Title: TG 18:1_18:2_24:2

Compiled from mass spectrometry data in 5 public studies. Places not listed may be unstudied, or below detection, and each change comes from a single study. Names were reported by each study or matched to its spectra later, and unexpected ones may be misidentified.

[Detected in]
* MIA PaCa-2 cells (Homo sapiens) — 2 studies
* bone (Homo sapiens) — 1 study
* PANC-1 cells (Homo sapiens) — 1 study
* white adipose tissue (Homo sapiens) — 1 study
* ear skin (Mus musculus) — 1 study
* kidney (Mus musculus) — 1 study
* liver (Mus musculus) — 1 study
* skeletal muscle (Mus musculus) — 1 study

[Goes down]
* Fads2 knockout vs wild type — liver of 8-10 week old male C57BL/6J mice — 2.4x (n=3)